Title: Proteome of human non-tumorigenic breast epithelial and triple-negative breast cancer cell lines, pooled (1 to 234 of 2349)

Four cultured human breast cell lines were lysed whole and their proteins measured together. The lines are the non-tumorigenic epithelial line MCF-10A, two triple-negative breast cancer lines derived from primary tumours (MGSO-3 and MACL-1), and a metastatic triple-negative line (MDA-231-MD). A reference pool made by mixing equal peptide amounts from every line was run alongside them. Triple-negative tumours lack estrogen, progesterone and HER2 receptors, so hormone and HER2-targeted therapies do not work against them.

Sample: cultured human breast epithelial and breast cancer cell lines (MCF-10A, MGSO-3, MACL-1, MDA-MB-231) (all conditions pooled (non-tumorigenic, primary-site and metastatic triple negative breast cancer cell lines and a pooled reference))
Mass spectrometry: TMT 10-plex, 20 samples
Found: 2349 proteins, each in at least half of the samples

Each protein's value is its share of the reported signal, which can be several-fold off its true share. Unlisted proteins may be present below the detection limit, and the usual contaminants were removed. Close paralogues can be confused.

VIM, Vimentin [P08670]	20000 ppm
PLEC, Plectin [Q15149]	19000 ppm
AHNAK, Neuroblast differentiation-associated protein AHNAK [Q09666]	13000 ppm
ACTG1, Actin, cytoplasmic 2 [P63261]	13000 ppm
HSPD1, 60 kDa heat shock protein, mitochondrial [P10809]	8500 ppm
HSPA5, Endoplasmic reticulum chaperone BiP [P11021]	7800 ppm
LMNA, Prelamin-A/C [P02545]	7800 ppm
MYH9, Myosin-9 [P35579]	7600 ppm
HSPA8, Heat shock cognate 71 kDa protein [P11142]	7000 ppm
H2BC13/H2BC1, Histone H2B type 1-L [Q99880]	6600 ppm
FLNA, Filamin-A [P21333]	6500 ppm
GAPDH, Glyceraldehyde-3-phosphate dehydrogenase [P04406]	6000 ppm
HSPA9, Stress-70 protein, mitochondrial [P38646]	5700 ppm
PKM, Pyruvate kinase PKM [P14618]	5500 ppm
EEF1A1/EEF1A1P5, Elongation factor 1-alpha 1 [P68104]	5500 ppm
H4C1, Histone H4 [P62805]	5400 ppm
SPTAN1, Spectrin alpha chain, non-erythrocytic 1 [Q13813]	5300 ppm
ENO1, Alpha-enolase [P06733]	5200 ppm
ATP5F1B, ATP synthase F(1) complex subunit beta, mitochondrial [P06576]	5000 ppm
HSP90AA1, Heat shock protein HSP 90-alpha [P07900]	4900 ppm
ATP5F1A, ATP synthase F(1) complex subunit alpha, mitochondrial [P25705]	4900 ppm
ANXA2/ANXA2P2, Annexin A2 [P07355]	4800 ppm
FLNB, Filamin-B [O75369]	4700 ppm
KRT8, Keratin, type II cytoskeletal 8 [P05787]	4700 ppm
NCL, Nucleolin [P19338]	4500 ppm
HNRNPA2B1, Heterogeneous nuclear ribonucleoproteins A2/B1 [P22626]	4500 ppm
HNRNPM, Heterogeneous nuclear ribonucleoprotein M [P52272]	4300 ppm
NPM1, Nucleophosmin [P06748]	4300 ppm
HSP90B1, Endoplasmin [P14625]	4200 ppm
VCP, Transitional endoplasmic reticulum ATPase [P55072]	4200 ppm
TUBA1B, Tubulin alpha-1B chain [P68363]	4100 ppm
KRT19, Keratin, type I cytoskeletal 19 [P08727]	4000 ppm
P4HB, Protein disulfide-isomerase [P07237]	4000 ppm
ALDOA, Fructose-bisphosphate aldolase A [P04075]	3900 ppm
KRT7, Keratin, type II cytoskeletal 7 [P08729]	3800 ppm
ACTN4, Alpha-actinin-4 [O43707]	3800 ppm
TUBB4B/TUBB4A, Tubulin beta-4B chain [P68371]	3700 ppm
EEF2, Elongation factor 2 [P13639]	3700 ppm
CLTC, Clathrin heavy chain 1 [Q00610]	3600 ppm
TLN1, Talin-1 [Q9Y490]	3500 ppm
SPTBN1, Spectrin beta chain, non-erythrocytic 1 [Q01082]	3500 ppm
EIF4A1, Eukaryotic initiation factor 4A-I [P60842]	3300 ppm
VDAC1, Non-selective voltage-gated ion channel VDAC1 [P21796]	3200 ppm
FLNC, Filamin-C [Q14315]	3200 ppm
MDH2, Malate dehydrogenase, mitochondrial [P40926]	3200 ppm
H1-2, Histone H1.2 [P16403]	3200 ppm
HNRNPU, Heterogeneous nuclear ribonucleoprotein U [Q00839]	3100 ppm
HNRNPA1/HNRNPA1L2, Heterogeneous nuclear ribonucleoprotein A1 [P09651]	3100 ppm
DYNC1H1, Cytoplasmic dynein 1 heavy chain 1 [Q14204]	3100 ppm
HNRNPK, Heterogeneous nuclear ribonucleoprotein K [P61978]	3000 ppm
PDIA3, Protein disulfide-isomerase A3 [P30101]	2900 ppm
EIF3A, Eukaryotic translation initiation factor 3 subunit A [Q14152]	2800 ppm
IQGAP1, Ras GTPase-activating-like protein IQGAP1 [P46940]	2700 ppm
CCT8, T-complex protein 1 subunit theta [P50990]	2700 ppm
HSP90AB1, Heat shock protein HSP 90-beta [P08238]	2700 ppm
KRT18, Keratin, type I cytoskeletal 18 [P05783]	2600 ppm
YWHAE, 14-3-3 protein epsilon [P62258]	2600 ppm
MSN, Moesin [P26038]	2500 ppm
CCT2, T-complex protein 1 subunit beta [P78371]	2500 ppm
PABPC1/PABPC3, Polyadenylate-binding protein 1 [P11940]	2500 ppm
PPIA, Peptidyl-prolyl cis-trans isomerase A [P62937]	2400 ppm
LMNB1, Lamin-B1 [P20700]	2400 ppm
TPM4, Tropomyosin alpha-4 chain [P67936]	2300 ppm
ATP1A1, Sodium/potassium-transporting ATPase subunit alpha-1 [P05023]	2300 ppm
DDX5, Probable ATP-dependent RNA helicase DDX5 [P17844]	2300 ppm
RPS3, Small ribosomal subunit protein uS3 [P23396]	2200 ppm
HNRNPH1, Heterogeneous nuclear ribonucleoprotein H [P31943]	2200 ppm
SLC25A5, ADP/ATP translocase 2 [P05141]	2200 ppm
SFPQ, Splicing factor, proline- and glutamine-rich [P23246]	2200 ppm
HNRNPC, Heterogeneous nuclear ribonucleoproteins C1/C2 [P07910]	2200 ppm
RPL3, Large ribosomal subunit protein uL3 [P39023]	2200 ppm
HSPE1, 10 kDa heat shock protein, mitochondrial [P61604]	2100 ppm
SYNCRIP, Heterogeneous nuclear ribonucleoprotein Q [O60506]	2100 ppm
RPS3A, Small ribosomal subunit protein eS1 [P61247]	2100 ppm
HNRNPA3, Heterogeneous nuclear ribonucleoprotein A3 [P51991]	2100 ppm
CALR, Calreticulin [P27797]	2100 ppm
TAGLN2, Transgelin-2 [P37802]	2000 ppm
MYOF, Myoferlin [Q9NZM1]	2000 ppm
NONO, Non-POU domain-containing octamer-binding protein [Q15233]	2000 ppm
EZR, Ezrin [P15311]	2000 ppm
PA2G4, Proliferation-associated protein 2G4 [Q9UQ80]	1900 ppm
PGK1, Phosphoglycerate kinase 1 [P00558]	1900 ppm
PHB2, Prohibitin-2 [Q99623]	1900 ppm
RPS4X, Small ribosomal subunit protein eS4, X isoform [P62701]	1900 ppm
RPN1, Dolichyl-diphosphooligosaccharide--protein glycosyltransferase subunit 1 [P04843]	1900 ppm
EEF1G, Elongation factor 1-gamma [P26641]	1900 ppm
VCL, Vinculin [P18206]	1800 ppm
ATP2A2, Sarcoplasmic/endoplasmic reticulum calcium ATPase 2 [P16615]	1800 ppm
DHX9, ATP-dependent RNA helicase A [Q08211]	1800 ppm
HADHA, Trifunctional enzyme subunit alpha, mitochondrial [P40939]	1800 ppm
CFL1, Cofilin-1 [P23528]	1800 ppm
PRDX1, Peroxiredoxin-1 [Q06830]	1800 ppm
HNRNPL, Heterogeneous nuclear ribonucleoprotein L [P14866]	1800 ppm
YWHAZ, 14-3-3 protein zeta/delta [P63104]	1800 ppm
PDIA4, Protein disulfide-isomerase A4 [P13667]	1800 ppm
DDX3X/DDX3Y, ATP-dependent RNA helicase DDX3X [O00571]	1700 ppm
FH, Fumarate hydratase, mitochondrial [P07954]	1700 ppm
RPS19, Small ribosomal subunit protein eS19 [P39019]	1700 ppm
RPS2, Small ribosomal subunit protein uS5 [P15880]	1700 ppm
CCT6A, T-complex protein 1 subunit zeta [P40227]	1700 ppm
PRPF8, Pre-mRNA-processing-splicing factor 8 [Q6P2Q9]	1600 ppm
TUFM, Elongation factor Tu, mitochondrial [P49411]	1600 ppm
RRBP1, Ribosome-binding protein 1 [Q9P2E9]	1600 ppm
RAB1A, Ras-related protein Rab-1A [P62820]	1600 ppm
PHB1, Prohibitin 1 [P35232]	1600 ppm
SHMT2, Serine hydroxymethyltransferase, mitochondrial [P34897]	1600 ppm
SNRNP200, U5 small nuclear ribonucleoprotein 200 kDa helicase [O75643]	1600 ppm
LRPPRC, Leucine-rich PPR motif-containing protein, mitochondrial [P42704]	1600 ppm
STIP1, Stress-induced-phosphoprotein 1 [P31948]	1600 ppm
ANXA1, Annexin A1 [P04083]	1600 ppm
HYOU1, Hypoxia up-regulated protein 1 [Q9Y4L1]	1600 ppm
SERBP1, SERPINE1 mRNA-binding protein 1 [Q8NC51]	1600 ppm
TPR, Nucleoprotein TPR [P12270]	1600 ppm
H3C1/H3C15/H3-4, Histone H3.1 [P68431]	1600 ppm
RBMX, RNA-binding motif protein, X chromosome [P38159]	1500 ppm
SRSF1, Serine/arginine-rich splicing factor 1 [Q07955]	1500 ppm
MAP4, Microtubule-associated protein 4 [P27816]	1500 ppm
EIF4G1, Eukaryotic translation initiation factor 4 gamma 1 [Q04637]	1500 ppm
TUBB, Tubulin beta chain [P07437]	1500 ppm
KHSRP, Far upstream element-binding protein 2 [Q92945]	1500 ppm
CCT5, T-complex protein 1 subunit epsilon [P48643]	1500 ppm
SND1, Staphylococcal nuclease domain-containing protein 1 [Q7KZF4]	1500 ppm
RAB7A, Ras-related protein Rab-7a [P51149]	1500 ppm
RPL4, Large ribosomal subunit protein uL4 [P36578]	1500 ppm
NUMA1, Nuclear mitotic apparatus protein 1 [Q14980]	1500 ppm
CCT7, T-complex protein 1 subunit eta [Q99832]	1500 ppm
IMMT, MICOS complex subunit MIC60 [Q16891]	1500 ppm
LMNB2, Lamin-B2 [Q03252]	1500 ppm
RPL7A, Large ribosomal subunit protein eL8 [P62424]	1500 ppm
PPIB, Peptidyl-prolyl cis-trans isomerase B [P23284]	1500 ppm
XRCC6, X-ray repair cross-complementing protein 6 [P12956]	1500 ppm
PRKDC, DNA-dependent protein kinase catalytic subunit [P78527]	1500 ppm
CANX, Calnexin [P27824]	1500 ppm
RPL5, Large ribosomal subunit protein uL18 [P46777]	1500 ppm
RPLP0/RPLP0P6, Large ribosomal subunit protein uL10 [P05388]	1400 ppm
RPS7, Small ribosomal subunit protein eS7 [P62081]	1400 ppm
ACTN1, Alpha-actinin-1 [P12814]	1400 ppm
CCT4, T-complex protein 1 subunit delta [P50991]	1400 ppm
GLUD1/GLUD2, Glutamate dehydrogenase 1, mitochondrial [P00367]	1400 ppm
CKAP4, Cytoskeleton-associated protein 4 [Q07065]	1400 ppm
HK1, Hexokinase-1 [P19367]	1400 ppm
TPI1, Triosephosphate isomerase [P60174]	1400 ppm
VDAC2, Non-selective voltage-gated ion channel VDAC2 [P45880]	1400 ppm
MATR3, Matrin-3 [P43243]	1400 ppm
HMGB1/HMGB1P1, High mobility group protein B1 [P09429]	1400 ppm
RPL27, Large ribosomal subunit protein eL27 [P61353]	1400 ppm
RPSA, Small ribosomal subunit protein uS2 [P08865]	1400 ppm
H2AX, Histone H2AX [P16104]	1400 ppm
HSPA4, Heat shock 70 kDa protein 4 [P34932]	1400 ppm
PGAM1, Phosphoglycerate mutase 1 [P18669]	1400 ppm
H1-5, Histone H1.5 [P16401]	1300 ppm
RPL7, Large ribosomal subunit protein uL30 [P18124]	1300 ppm
RALY, RNA-binding protein Raly [Q9UKM9]	1300 ppm
TRIM28, Transcription intermediary factor 1-beta [Q13263]	1300 ppm
PFN1, Profilin-1 [P07737]	1300 ppm
RACK1, Small ribosomal subunit protein RACK1 [P63244]	1300 ppm
RPS10, Small ribosomal subunit protein eS10 [P46783]	1300 ppm
RPL23A, Large ribosomal subunit protein uL23 [P62750]	1300 ppm
ILF3, Interleukin enhancer-binding factor 3 [Q12906]	1300 ppm
HNRNPD, Heterogeneous nuclear ribonucleoprotein D0 [Q14103]	1300 ppm
SF3B1, Splicing factor 3B subunit 1 [O75533]	1300 ppm
ALDH2, Aldehyde dehydrogenase, mitochondrial [P05091]	1300 ppm
XRCC5, X-ray repair cross-complementing protein 5 [P13010]	1300 ppm
RPS8, Small ribosomal subunit protein eS8 [P62241]	1300 ppm
SF3B3, Splicing factor 3B subunit 3 [Q15393]	1300 ppm
NME2/NME2P1, Nucleoside diphosphate kinase B [P22392]	1300 ppm
TCP1, T-complex protein 1 subunit alpha [P17987]	1300 ppm
CCT3, T-complex protein 1 subunit gamma [P49368]	1300 ppm
RPS16, Small ribosomal subunit protein uS9 [P62249]	1300 ppm
COPA, Coatomer subunit alpha [P53621]	1300 ppm
AHCY, Adenosylhomocysteinase [P23526]	1300 ppm
CALM3/CALM2/CALM1, Calmodulin-3 [P0DP25]	1300 ppm
G3BP1, Ras GTPase-activating protein-binding protein 1 [Q13283]	1200 ppm
ITGB1, Integrin beta-1 [P05556]	1200 ppm
CBX3, Chromobox protein homolog 3 [Q13185]	1200 ppm
DDX21, Nucleolar RNA helicase 2 [Q9NR30]	1200 ppm
RPL23, Large ribosomal subunit protein uL14 [P62829]	1200 ppm
ANXA5, Annexin A5 [P08758]	1200 ppm
KPNB1, Importin subunit beta-1 [Q14974]	1200 ppm
ITGB4, Integrin beta-4 [P16144]	1200 ppm
GOT2, Aspartate aminotransferase, mitochondrial [P00505]	1200 ppm
LDHA, L-lactate dehydrogenase A chain [P00338]	1200 ppm
ACO2, Aconitate hydratase, mitochondrial [Q99798]	1200 ppm
KTN1, Kinectin [Q86UP2]	1200 ppm
TMSB4X, Thymosin beta-4 [P62328]	1200 ppm
RPL12, Large ribosomal subunit protein uL11 [P30050]	1100 ppm
LIMA1, LIM domain and actin-binding protein 1 [Q9UHB6]	1100 ppm
PTBP1, Polypyrimidine tract-binding protein 1 [P26599]	1100 ppm
RPL10A, Large ribosomal subunit protein uL1 [P62906]	1100 ppm
RPL24, Large ribosomal subunit protein eL24 [P83731]	1100 ppm
RPS13, Small ribosomal subunit protein uS15 [P62277]	1100 ppm
TKT, Transketolase [P29401]	1100 ppm
RPS6, Small ribosomal subunit protein eS6 [P62753]	1100 ppm
HDLBP, Vigilin [Q00341]	1100 ppm
EFTUD2, 116 kDa U5 small nuclear ribonucleoprotein component [Q15029]	1100 ppm
KIF5B, Kinesin-1 heavy chain [P33176]	1100 ppm
RPL19, Large ribosomal subunit protein eL19 [P84098]	1100 ppm
CTSD, Cathepsin D [P07339]	1100 ppm
HNRNPF, Heterogeneous nuclear ribonucleoprotein F [P52597]	1100 ppm
RBM14, RNA-binding protein 14 [Q96PK6]	1100 ppm
RUVBL2, RuvB-like 2 [Q9Y230]	1100 ppm
NOLC1, Nucleolar and coiled-body phosphoprotein 1 [Q14978]	1100 ppm
HNRNPAB, Heterogeneous nuclear ribonucleoprotein A/B [Q99729]	1100 ppm
TMPO, Lamina-associated polypeptide 2, isoform alpha [P42166]	1100 ppm
RPL6, Large ribosomal subunit protein eL6 [Q02878]	1000 ppm
PSMC1, 26S proteasome regulatory subunit 4 [P62191]	1000 ppm
RPL26/RPL26L1, Large ribosomal subunit protein uL24 [P61254]	1000 ppm
FUBP1, Far upstream element-binding protein 1 [Q96AE4]	1000 ppm
RPS27A/UBC/UBB, Ubiquitin-ribosomal protein eS31 fusion protein [P62979]	1000 ppm
RPS18, Small ribosomal subunit protein uS13 [P62269]	1000 ppm
SF3B2, Splicing factor 3B subunit 2 [Q13435]	1000 ppm
ANXA6, Annexin A6 [P08133]	1000 ppm
RPL17, Large ribosomal subunit protein uL22 [P18621]	1000 ppm
SNRNP70, U1 small nuclear ribonucleoprotein 70 kDa [P08621]	1000 ppm
RPS5, Small ribosomal subunit protein uS7 [P46782]	1000 ppm
CALU, Calumenin [O43852]	1000 ppm
OPA1, Dynamin-like GTPase OPA1, mitochondrial [O60313]	1000 ppm
FASN, Fatty acid synthase [P49327]	1000 ppm
FUS, RNA-binding protein FUS [P35637]	1000 ppm
CAVIN1, Caveolae-associated protein 1 [Q6NZI2]	1000 ppm
CAD, Multifunctional protein CAD [P27708]	1000 ppm
RTCB, RNA-splicing ligase RtcB homolog [Q9Y3I0]	1000 ppm
RPL31, Large ribosomal subunit protein eL31 [P62899]	1000 ppm
RPS12, Small ribosomal subunit protein eS12 [P25398]	990 ppm
EPRS1, Bifunctional glutamate/proline--tRNA ligase [P07814]	990 ppm
RPL28, Large ribosomal subunit protein eL28 [P46779]	980 ppm
LDHB, L-lactate dehydrogenase B chain [P07195]	970 ppm
ATXN2L, Ataxin-2-like protein [Q8WWM7]	970 ppm
HSPA1A/HSPA1B, Heat shock 70 kDa protein 1A [P0DMV8]	970 ppm
PSPC1, Paraspeckle component 1 [Q8WXF1]	960 ppm
PDIA6, Protein disulfide-isomerase A6 [Q15084]	960 ppm
RPS9, Small ribosomal subunit protein uS4 [P46781]	960 ppm
PDCD6IP, Programmed cell death 6-interacting protein [Q8WUM4]	960 ppm
CAPRIN1, Caprin-1 [Q14444]	960 ppm

Cytoskeletal and scaffold proteins such as vimentin, plectin, AHNAK, cytoplasmic actin and non-muscle myosin-9 lead the list. Epithelial keratins 8, 19 and 7 rank high alongside vimentin, as expected when epithelial and more mesenchymal-like lines are pooled. Because the lines are averaged together, a protein's rank does not show which line it comes from.